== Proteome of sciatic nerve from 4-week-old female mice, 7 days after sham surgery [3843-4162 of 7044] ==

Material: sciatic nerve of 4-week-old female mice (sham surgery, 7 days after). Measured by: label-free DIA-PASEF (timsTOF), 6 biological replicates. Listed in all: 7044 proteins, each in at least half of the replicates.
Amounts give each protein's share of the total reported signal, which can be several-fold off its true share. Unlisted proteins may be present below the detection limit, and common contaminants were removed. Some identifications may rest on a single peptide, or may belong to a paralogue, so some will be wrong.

3843. Mrpl13 (Large ribosomal subunit protein uL13m) [23 ppm]
3844. Cemip2 (Cell surface hyaluronidase) [23 ppm]
3845. Cetn2 (Centrin-2) [23 ppm]
3846. Rbms1/Rbms3 (RNA-binding motif, single-stranded-interacting protein 1) [23 ppm]
3847. Ncbp1 (Nuclear cap-binding protein subunit 1) [23 ppm]
3848. Bcs1l (Mitochondrial chaperone BCS1) [23 ppm]
3849. Sdr39u1 (Epimerase family protein SDR39U1) [23 ppm]
3850. Selenot (Thioredoxin reductase-like selenoprotein T) [23 ppm]
3851. Mug2 (Murinoglobulin-2) [23 ppm]
3852. Sec16a (Protein transport protein Sec16A) [23 ppm]
3853. Sec24a (Protein transport protein Sec24A) [23 ppm]
3854. Surf1 (Surfeit locus protein 1) [23 ppm]
3855. Adprs (ADP-ribosylhydrolase ARH3) [23 ppm]
3856. Smarcd2 (SWI/SNF-related matrix-associated actin-dependent regulator of chromatin subfamily D member 2) [23 ppm]
3857. Rrp1b (Ribosomal RNA processing protein 1 homolog B) [23 ppm, detected in 5 of 6]
3858. Ncam2 (Neural cell adhesion molecule 2) [23 ppm]
3859. Wdr91 (WD repeat-containing protein 91) [23 ppm]
3860. Zeb2 (Zinc finger E-box-binding homeobox 2) [23 ppm]
3861. Polr2e (DNA-directed RNA polymerases I, II, and III subunit RPABC1) [23 ppm]
3862. Psme4 (Proteasome activator complex subunit 4) [23 ppm]
3863. Myo9a (Unconventional myosin-IXa) [23 ppm]
3864. Itch (E3 ubiquitin-protein ligase Itchy) [23 ppm]
3865. Negr1 (Neuronal growth regulator 1) [23 ppm]
3866. Clptm1l (Lipid scramblase CLPTM1L) [23 ppm]
3867. Nde1 (Nuclear distribution protein nudE homolog 1) [23 ppm]
3868. Nasp (Nuclear autoantigenic sperm protein) [23 ppm]
3869. Myo7a (Unconventional myosin-VIIa) [23 ppm]
3870. Siae (Sialate O-acetylesterase) [23 ppm]
3871. Galnt16 (Polypeptide N-acetylgalactosaminyltransferase 16) [23 ppm]
3872. Lrrc8a (Volume-regulated anion channel subunit LRRC8A) [23 ppm]
3873. Pik3c3 (Phosphatidylinositol 3-kinase catalytic subunit type 3) [23 ppm]
3874. Cdk4 (Cyclin-dependent kinase 4) [23 ppm]
3875. Usp12/Usp46 (Ubiquitin carboxyl-terminal hydrolase 12) [23 ppm]
3876. Nectin2 (Nectin-2) [23 ppm]
3877. Uqcc2 (Ubiquinol-cytochrome c reductase complex assembly factor 2) [23 ppm]
3878. Coro2b (Coronin-2B) [23 ppm]
3879. Smu1 (WD40 repeat-containing protein SMU1) [23 ppm]
3880. Scfd2 (Sec1 family domain-containing protein 2) [23 ppm]
3881. Usp4 (Ubiquitin carboxyl-terminal hydrolase 4) [23 ppm]
3882. Trim72 (Tripartite motif-containing protein 72) [23 ppm, detected in 4 of 6]
3883. Reps2 (RalBP1-associated Eps domain-containing protein 2) [23 ppm]
3884. Arhgap10 (Rho GTPase-activating protein 10) [23 ppm]
3885. Esam (Endothelial cell-selective adhesion molecule) [23 ppm]
3886. Arhgap18 (Rho GTPase-activating protein 18) [23 ppm]
3887. Sptlc1 (Serine palmitoyltransferase 1) [23 ppm]
3888. Tbc1d13 (TBC1 domain family member 13) [23 ppm]
3889. L3hypdh (Trans-L-3-hydroxyproline dehydratase) [23 ppm]
3890. Smarca2/Smarca4 (SWI/SNF-related matrix-associated actin-dependent regulator of chromatin subfamily A member 2) [23 ppm]
3891. Trim36 (E3 ubiquitin-protein ligase Trim36) [23 ppm]
3892. Agpat5 (1-acyl-sn-glycerol-3-phosphate acyltransferase epsilon) [23 ppm]
3893. Micu2 (Calcium uptake protein 2, mitochondrial) [23 ppm]
3894. Apba1 (Amyloid-beta A4 precursor protein-binding family A member 1) [23 ppm]
3895. Galnt1 (Polypeptide N-acetylgalactosaminyltransferase 1) [23 ppm]
3896. Nup214 (Nuclear pore complex protein Nup214) [23 ppm]
3897. Mtfr1l (Mitochondrial fission regulator 1-like) [23 ppm]
3898. Kpna2 (Importin subunit alpha-1) [23 ppm]
3899. Osgep (tRNA N6-adenosine threonylcarbamoyltransferase) [23 ppm]
3900. Pmpcb (Mitochondrial-processing peptidase subunit beta) [23 ppm]
3901. Wdr13 (WD repeat-containing protein 13) [23 ppm]
3902. Pfkfb1/Pfkfb2/Pfkfb4 (6-phosphofructo-2-kinase/fructose-2,6-bisphosphatase 1) [23 ppm]
3903. Adam9 (Disintegrin and metalloproteinase domain-containing protein 9) [23 ppm]
3904. Cln8 (Protein CLN8) [23 ppm]
3905. Nrcam (Neuronal cell adhesion molecule) [23 ppm]
3906. Tbc1d5 (TBC1 domain family member 5) [23 ppm]
3907. Dph5 (Diphthine methyl ester synthase) [23 ppm]
3908. Syt11 (Synaptotagmin-11) [23 ppm]
3909. Zc3h15 (Zinc finger CCCH domain-containing protein 15) [23 ppm]
3910. Mrpl19 (Large ribosomal subunit protein bL19m) [23 ppm]
3911. Jagn1 (Protein jagunal homolog 1) [23 ppm]
3912. Icam2 (Intercellular adhesion molecule 2) [23 ppm]
3913. Arsa (Arylsulfatase A) [23 ppm]
3914. Pdpn (Podoplanin) [23 ppm]
3915. Dmxl2 (DmX-like protein 2) [23 ppm]
3916. Iglon5 (IgLON family member 5) [22 ppm, detected in 5 of 6]
3917. D3Ertd751e (UPF0462 protein C4orf33 homolog) [22 ppm]
3918. Timp2 (Metalloproteinase inhibitor 2) [22 ppm]
3919. Dnajb6 (DnaJ homolog subfamily B member 6) [22 ppm]
3920. Usp24 (Ubiquitin carboxyl-terminal hydrolase 24) [22 ppm]
3921. Lyplal1 (Lysophospholipase-like protein 1) [22 ppm]
3922. Slc30a7 (Zinc transporter 7) [22 ppm]
3923. Osbpl8 (Oxysterol-binding protein-related protein 8) [22 ppm]
3924. Dis3 (Exosome complex exonuclease RRP44) [22 ppm]
3925. Aga (N(4)-(beta-N-acetylglucosaminyl)-L-asparaginase) [22 ppm]
3926. Cxadr (Coxsackievirus and adenovirus receptor homolog) [22 ppm]
3927. Eml3 (Echinoderm microtubule-associated protein-like 3) [22 ppm]
3928. Hs1bp3 (HCLS1-binding protein 3) [22 ppm]
3929. Dock10 (Dedicator of cytokinesis protein 10) [22 ppm]
3930. Fbxl20 (F-box/LRR-repeat protein 20) [22 ppm]
3931. Spg21 (Maspardin) [22 ppm]
3932. Prorsd1 (Prolyl-tRNA synthetase associated domain-containing protein 1) [22 ppm]
3933. Abhd6 (Monoacylglycerol lipase ABHD6) [22 ppm]
3934. Pla2g7 (Platelet-activating factor acetylhydrolase) [22 ppm]
3935. Pla2g4a (Cytosolic phospholipase A2) [22 ppm]
3936. Usp8 (Ubiquitin carboxyl-terminal hydrolase 8) [22 ppm]
3937. Paqr6 (Membrane progestin receptor delta) [22 ppm]
3938. Rfk (Riboflavin kinase) [22 ppm]
3939. Mrps35 (Small ribosomal subunit protein mS35) [22 ppm]
3940. Ggcx (Vitamin K-dependent gamma-carboxylase) [22 ppm]
3941. Parp4 (Protein mono-ADP-ribosyltransferase PARP4) [22 ppm]
3942. Aldh3b2/Aldh3b3 (Aldehyde dehydrogenase family 3 member B2) [22 ppm, detected in 3 of 6]
3943. Zw10 (Centromere/kinetochore protein zw10 homolog) [22 ppm]
3944. Limd1 (LIM domain-containing protein 1) [22 ppm]
3945. Ptdss2 (Phosphatidylserine synthase 2) [22 ppm]
3946. Seh1l (Nucleoporin SEH1) [22 ppm]
3947. Fndc3a (Fibronectin type-III domain-containing protein 3A) [22 ppm]
3948. Plcd3 (1-phosphatidylinositol 4,5-bisphosphate phosphodiesterase delta-3) [22 ppm]
3949. Iigp1 (Interferon-inducible GTPase 1) [22 ppm]
3950. Ube4a (Ubiquitin conjugation factor E4 A) [22 ppm]
3951. Aimp2 (Aminoacyl tRNA synthase complex-interacting multifunctional protein 2) [22 ppm]
3952. Tspo (Translocator protein) [22 ppm, detected in 3 of 6]
3953. Cfap418 (Cilia- and flagella-associated protein 418) [22 ppm]
3954. Anapc2 (Anaphase-promoting complex subunit 2) [22 ppm]
3955. Map3k4 (Mitogen-activated protein kinase kinase kinase 4) [22 ppm]
3956. Serpinb8 (Serpin B8) [22 ppm]
3957. Cilp (Cartilage intermediate layer protein 1) [22 ppm, detected in 5 of 6]
3958. Pithd1 (PITH domain-containing protein 1) [22 ppm]
3959. Thumpd3 (tRNA (guanine(6)-N(2))-methyltransferase THUMP3) [22 ppm]
3960. Sf3b6 (Splicing factor 3B subunit 6) [22 ppm]
3961. Bud31 (Protein BUD31 homolog) [22 ppm]
3962. Chmp7 (Charged multivesicular body protein 7) [22 ppm]
3963. Dennd4c (DENN domain-containing protein 4C) [22 ppm]
3964. Fhit (Bis(5'-adenosyl)-triphosphatase) [22 ppm]
3965. Pigs (GPI-anchor transamidase component PIGS) [22 ppm]
3966. Ddr2 (Discoidin domain-containing receptor 2) [22 ppm, detected in 5 of 6]
3967. Tut7 (Terminal uridylyltransferase 7) [22 ppm]
3968. Pkn2 (Serine/threonine-protein kinase N2) [22 ppm]
3969. Znf638 (Zinc finger protein 638) [22 ppm]
3970. Ppp6r1 (Serine/threonine-protein phosphatase 6 regulatory subunit 1) [22 ppm]
3971. Ppat (Amidophosphoribosyltransferase) [22 ppm]
3972. Eif4g3 (Eukaryotic translation initiation factor 4 gamma 3) [22 ppm]
3973. Palm2 [22 ppm]
3974. Mfge8 (Lactadherin) [22 ppm]
3975. Dera (Deoxyribose-phosphate aldolase) [22 ppm]
3976. Gna14 (Guanine nucleotide-binding protein subunit alpha-14) [22 ppm]
3977. Stk4 (Serine/threonine-protein kinase 4) [22 ppm]
3978. Pfdn1 (Prefoldin subunit 1) [22 ppm]
3979. Eef1e1 (Eukaryotic translation elongation factor 1 epsilon-1) [22 ppm]
3980. Unc119b (Protein unc-119 homolog B) [22 ppm]
3981. Raver1 (Ribonucleoprotein PTB-binding 1) [22 ppm]
3982. Rpa1 (Replication protein A 70 kDa DNA-binding subunit) [22 ppm]
3983. Ppig (Peptidyl-prolyl cis-trans isomerase G) [22 ppm]
3984. Ctsk (Cathepsin K) [22 ppm, detected in 4 of 6]
3985. Isoc2a (Isochorismatase domain-containing protein 2A) [22 ppm, detected in 5 of 6]
3986. Creld2 (Protein disulfide isomerase Creld2) [22 ppm]
3987. Srgap3 (SLIT-ROBO Rho GTPase-activating protein 3) [22 ppm]
3988. Tpcn1 (Two pore calcium channel protein 1) [22 ppm]
3989. Stat2 (Signal transducer and activator of transcription 2) [22 ppm]
3990. Ache (Acetylcholinesterase) [22 ppm]
3991. Crtc3 (CREB-regulated transcription coactivator 3) [22 ppm]
3992. Arhgef40 (Rho guanine nucleotide exchange factor 40) [22 ppm]
3993. Ndrg3 (Protein NDRG3) [22 ppm]
3994. Fmn2 (Formin-2) [22 ppm]
3995. Efs (Embryonal Fyn-associated substrate) [22 ppm, detected in 3 of 6]
3996. Dock5 (Dedicator of cytokinesis protein 5) [22 ppm]
3997. Dpp9 (Dipeptidyl peptidase 9) [22 ppm]
3998. Fcsk (L-fucose kinase) [22 ppm]
3999. Pyhin1 (Pyrin and HIN domain-containing protein 1) [22 ppm]
4000. Mta1 (Metastasis-associated protein MTA1) [22 ppm]
4001. Als2 (Alsin) [22 ppm]
4002. Fbxo22 (F-box only protein 22) [22 ppm]
4003. Rabggtb (Geranylgeranyl transferase type-2 subunit beta) [22 ppm]
4004. Dhodh (Dihydroorotate dehydrogenase (quinone), mitochondrial) [22 ppm]
4005. Tfip11 (Tuftelin-interacting protein 11) [22 ppm]
4006. Htt (Huntingtin) [22 ppm]
4007. Mtmr7 (Phosphatidylinositol-3-phosphate phosphatase MTMR7) [22 ppm]
4008. Cpt1b (Carnitine O-palmitoyltransferase 1, muscle isoform) [22 ppm, detected in 3 of 6]
4009. Mrpl24 (Large ribosomal subunit protein uL24m) [22 ppm]
4010. Cdr2l (Cerebellar degeneration-related protein 2-like) [22 ppm]
4011. Wls (Protein wntless homolog) [22 ppm]
4012. Nudt16 (U8 snoRNA-decapping enzyme) [22 ppm]
4013. Pag1 (Phosphoprotein associated with glycosphingolipid-enriched microdomains 1) [22 ppm]
4014. Ppp1r12c (Protein phosphatase 1 regulatory subunit 12C) [22 ppm]
4015. Znfx1 (NFX1-type zinc finger-containing protein 1) [21 ppm]
4016. Stk25 (Serine/threonine-protein kinase 25) [21 ppm]
4017. Utp11 (Probable U3 small nucleolar RNA-associated protein 11) [21 ppm, detected in 4 of 6]
4018. Gtpbp4 (GTP-binding protein 4) [21 ppm]
4019. Ankib1 (Ankyrin repeat and IBR domain-containing protein 1) [21 ppm]
4020. Nup35 (Nucleoporin NUP35) [21 ppm]
4021. Fam120c (Constitutive coactivator of PPAR-gamma-like protein 2) [21 ppm]
4022. Cmtr1 (Cap-specific mRNA (nucleoside-2'-O-)-methyltransferase 1) [21 ppm]
4023. Eif2ak2 (Interferon-induced, double-stranded RNA-activated protein kinase) [21 ppm]
4024. Nt5dc3 (5'-nucleotidase domain-containing protein 3) [21 ppm]
4025. Naa10/Naa11 (N-alpha-acetyltransferase 10) [21 ppm]
4026. Ddc (Aromatic-L-amino-acid decarboxylase) [21 ppm]
4027. Dock2 (Dedicator of cytokinesis protein 2) [21 ppm]
4028. C1qtnf3 (Complement C1q tumor necrosis factor-related protein 3) [21 ppm, detected in 5 of 6]
4029. Pkd2 (Polycystin-2) [21 ppm]
4030. Map2k7 (Dual specificity mitogen-activated protein kinase kinase 7) [21 ppm]
4031. Fam3c (Protein FAM3C) [21 ppm]
4032. Irf3 (Interferon regulatory factor 3) [21 ppm]
4033. Prrt2 (Proline-rich transmembrane protein 2) [21 ppm, detected in 5 of 6]
4034. Spacdr [21 ppm]
4035. Efr3a (Protein EFR3 homolog A) [21 ppm]
4036. Nr2c2 (Nuclear receptor subfamily 2 group C member 2) [21 ppm, detected in 3 of 6]
4037. Vipas39 (Spermatogenesis-defective protein 39 homolog) [21 ppm]
4038. Pofut2 (GDP-fucose protein O-fucosyltransferase 2) [21 ppm]
4039. Ptgs1 (Prostaglandin G/H synthase 1) [21 ppm]
4040. Lhpp (Phospholysine phosphohistidine inorganic pyrophosphate phosphatase) [21 ppm]
4041. Mapkapk2 (MAP kinase-activated protein kinase 2) [21 ppm]
4042. Eif2b1 (Translation initiation factor eIF2B subunit alpha) [21 ppm]
4043. Unc45a (Protein unc-45 homolog A) [21 ppm]
4044. Gfra1 (GDNF family receptor alpha-1) [21 ppm]
4045. Rab3c (Ras-related protein Rab-3C) [21 ppm]
4046. Ttyh1 (Protein tweety homolog 1) [21 ppm, detected in 4 of 6]
4047. Impact (Protein IMPACT) [21 ppm]
4048. Coro2a (Coronin-2A) [21 ppm]
4049. Sarm1 (NAD(+) hydrolase SARM1) [21 ppm]
4050. Tmlhe (Trimethyllysine dioxygenase, mitochondrial) [21 ppm]
4051. Abcb8 (Mitochondrial potassium channel ATP-binding subunit) [21 ppm]
4052. Notch2 (Neurogenic locus notch homolog protein 2) [21 ppm]
4053. Glmn (Glomulin) [21 ppm]
4054. Rnf214 (RING finger protein 214) [21 ppm]
4055. Gprc5b (G-protein coupled receptor family C group 5 member B) [21 ppm]
4056. Capn6 (Calpain-6) [21 ppm]
4057. Kbtbd11 (Kelch repeat and BTB domain-containing protein 11) [21 ppm]
4058. Armc8 (Armadillo repeat-containing protein 8) [21 ppm]
4059. Polr2c (DNA-directed RNA polymerase II subunit RPB3) [21 ppm]
4060. Lpl (Lipoprotein lipase) [21 ppm]
4061. Abcf3 (ATP-binding cassette sub-family F member 3) [21 ppm]
4062. Ggt7 (Glutathione hydrolase 7) [21 ppm]
4063. Plod2 (Procollagen-lysine,2-oxoglutarate 5-dioxygenase 2) [21 ppm]
4064. Git2 (ARF GTPase-activating protein GIT2) [21 ppm]
4065. Ralbp1 (RalA-binding protein 1) [21 ppm]
4066. Sin3a (Paired amphipathic helix protein Sin3a) [21 ppm]
4067. Fen1 (Flap endonuclease 1) [21 ppm]
4068. Yap1 (Transcriptional coactivator YAP1) [21 ppm]
4069. Ggh (Gamma-glutamyl hydrolase) [21 ppm]
4070. Lgalsl (Galectin-related protein) [21 ppm]
4071. Pctp (Phosphatidylcholine transfer protein) [21 ppm]
4072. Cldnd1 (Claudin domain-containing protein 1) [21 ppm]
4073. Tmem263 (Transmembrane protein 263) [21 ppm]
4074. Lgals8 (Galectin-8) [21 ppm]
4075. Btf3 (Transcription factor BTF3) [21 ppm]
4076. Ecsit (Evolutionarily conserved signaling intermediate in Toll pathway, mitochondrial) [21 ppm]
4077. Znf326 (DBIRD complex subunit ZNF326) [21 ppm]
4078. Sort1 (Sortilin) [21 ppm]
4079. Sfxn5 (Sideroflexin-5) [21 ppm]
4080. Rrm2b (Ribonucleoside-diphosphate reductase subunit M2 B) [21 ppm]
4081. Dym (Dymeclin) [21 ppm]
4082. Ppp6r2 (Serine/threonine-protein phosphatase 6 regulatory subunit 2) [21 ppm]
4083. Pts (6-pyruvoyl tetrahydrobiopterin synthase) [21 ppm]
4084. Nrp2 (Neuropilin-2) [21 ppm]
4085. Klc4 (Kinesin light chain 4) [21 ppm]
4086. Ptn (Pleiotrophin) [21 ppm, detected in 5 of 6]
4087. Ubr3 (E3 ubiquitin-protein ligase UBR3) [21 ppm]
4088. Brd3 (Bromodomain-containing protein 3) [21 ppm]
4089. Gpc3 (Glypican-3) [21 ppm]
4090. Rogdi (Protein rogdi homolog) [21 ppm]
4091. Inpp5k (Inositol polyphosphate 5-phosphatase K) [21 ppm]
4092. Icam1 (Intercellular adhesion molecule 1) [21 ppm]
4093. Pard3 (Partitioning defective 3 homolog) [21 ppm]
4094. Mrps26 (Small ribosomal subunit protein mS26) [21 ppm]
4095. Usp10 (Ubiquitin carboxyl-terminal hydrolase 10) [21 ppm]
4096. Ddhd2 (Triacylglycerol hydrolase DDHD2) [21 ppm]
4097. Plrg1 (Pleiotropic regulator 1) [21 ppm]
4098. Ctnnbl1 (Beta-catenin-like protein 1) [21 ppm]
4099. Gvin1 (Interferon-induced very large GTPase 1) [21 ppm]
4100. Slc30a9 (Proton-coupled zinc antiporter SLC30A9, mitochondrial) [21 ppm]
4101. Ube2e1/Ube2e2/Ube2e3 (Ubiquitin-conjugating enzyme E2 E1) [21 ppm]
4102. Dnajb12 (DnaJ homolog subfamily B member 12) [21 ppm]
4103. Pigt (GPI-anchor transamidase component PIGT) [21 ppm]
4104. Abcd1 (ATP-binding cassette sub-family D member 1) [21 ppm]
4105. Pi4k2a (Phosphatidylinositol 4-kinase type 2-alpha) [21 ppm]
4106. Rnase4 (Ribonuclease 4) [21 ppm]
4107. Mrps5 (Small ribosomal subunit protein uS5m) [21 ppm]
4108. Agpat1 (1-acyl-sn-glycerol-3-phosphate acyltransferase alpha) [21 ppm]
4109. Mib1 (E3 ubiquitin-protein ligase MIB1) [21 ppm]
4110. Slain2 (SLAIN motif-containing protein 2) [20 ppm]
4111. Trip12 (E3 ubiquitin-protein ligase TRIP12) [20 ppm]
4112. Tpmt (Thiopurine S-methyltransferase) [20 ppm]
4113. Atrx (Transcriptional regulator ATRX) [20 ppm]
4114. Syne3 (Nesprin-3) [20 ppm]
4115. Cyb5r2 (NADH-cytochrome b5 reductase 2) [20 ppm]
4116. Sema7a (Semaphorin-7A) [20 ppm]
4117. Hip1r (Huntingtin-interacting protein 1-related protein) [20 ppm]
4118. Ndufv3 (NADH dehydrogenase [ubiquinone] flavoprotein 3, mitochondrial) [20 ppm]
4119. Prkag2 (5'-AMP-activated protein kinase subunit gamma-2) [20 ppm]
4120. Lrch3 (DISP complex protein LRCH3) [20 ppm]
4121. Fkbp14 (Peptidyl-prolyl cis-trans isomerase FKBP14) [20 ppm, detected in 5 of 6]
4122. Ppp1r8 (Nuclear inhibitor of protein phosphatase 1) [20 ppm]
4123. Gpsm1 (G-protein-signaling modulator 1) [20 ppm]
4124. Pik3r1 (Phosphatidylinositol 3-kinase regulatory subunit alpha) [20 ppm]
4125. Sfr1 (Swi5-dependent recombination DNA repair protein 1 homolog) [20 ppm]
4126. Mical3 ([F-actin]-monooxygenase MICAL3) [20 ppm]
4127. Reep3 (Receptor expression-enhancing protein 3) [20 ppm]
4128. Stag2 (Cohesin subunit SA-2) [20 ppm]
4129. Egln1 (Egl nine homolog 1) [20 ppm]
4130. Cpsf1 (Cleavage and polyadenylation specificity factor subunit 1) [20 ppm]
4131. Txlna (Alpha-taxilin) [20 ppm]
4132. Stra6 (Receptor for retinol uptake STRA6) [20 ppm]
4133. Ppp1r11 (E3 ubiquitin-protein ligase PPP1R11) [20 ppm]
4134. Mrpl23 (Large ribosomal subunit protein uL23m) [20 ppm]
4135. Selenon (Selenoprotein N) [20 ppm]
4136. Rnf123 (E3 ubiquitin-protein ligase RNF123) [20 ppm]
4137. Mid1ip1 (Mid1-interacting protein 1) [20 ppm]
4138. Gipc1 (PDZ domain-containing protein GIPC1) [20 ppm]
4139. Tmtc3 (Protein O-mannosyl-transferase TMTC3) [20 ppm]
4140. Ensa (Alpha-endosulfine) [20 ppm]
4141. Gpr37l1 (G-protein coupled receptor 37-like 1) [20 ppm, detected in 5 of 6]
4142. Evi5 (Ecotropic viral integration site 5 protein) [20 ppm]
4143. Faah (Fatty-acid amide hydrolase 1) [20 ppm]
4144. Fndc3b (Fibronectin type III domain-containing protein 3B) [20 ppm]
4145. Gar1 (H/ACA ribonucleoprotein complex subunit 1) [20 ppm]
4146. Rap1gap (Rap1 GTPase-activating protein 1) [20 ppm]
4147. Trim47 (E3 ubiquitin-protein ligase TRIM47) [20 ppm]
4148. Slc25a17 (Peroxisomal membrane protein PMP34) [20 ppm]
4149. Arih2 (E3 ubiquitin-protein ligase ARIH2) [20 ppm]
4150. Frg1 (Protein FRG1) [20 ppm]
4151. Syne2 (Nesprin-2) [20 ppm]
4152. Itgb8 (Integrin beta-8) [20 ppm]
4153. Smpd2 (Sphingomyelin phosphodiesterase 2) [20 ppm]
4154. Smad5 (Mothers against decapentaplegic homolog 5) [20 ppm, detected in 3 of 6]
4155. Rpia (Ribose-5-phosphate isomerase) [20 ppm]
4156. Mrps34 (Small ribosomal subunit protein mS34) [20 ppm]
4157. Fhip2a (FHF complex subunit HOOK interacting protein 2A) [20 ppm]
4158. Nrbp1 (Nuclear receptor-binding protein) [20 ppm]
4159. Vps13a (Intermembrane lipid transfer protein VPS13A) [20 ppm]
4160. Sepsecs (O-phosphoseryl-tRNA(Sec) selenium transferase) [20 ppm]
4161. Tcn2 (Transcobalamin-2) [20 ppm]
4162. Birc6 (Dual E2 ubiquitin-conjugating enzyme/E3 ubiquitin-protein ligase BIRC6) [20 ppm]